== LOC101256605 – WIT1/2 N-terminal helical bundle domain-containing protein, Solanum lycopersicum [A0A3Q7I6K7] ==

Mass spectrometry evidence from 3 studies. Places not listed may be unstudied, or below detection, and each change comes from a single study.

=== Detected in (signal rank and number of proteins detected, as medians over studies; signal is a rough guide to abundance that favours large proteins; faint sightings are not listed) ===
stamen	#390 of 2100 (1 study)
leaf	#1300 of 2100 (1 study)

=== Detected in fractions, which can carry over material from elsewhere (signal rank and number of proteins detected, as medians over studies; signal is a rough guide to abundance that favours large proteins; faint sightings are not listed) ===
phloem exudate	#88 of 1900 (1 study)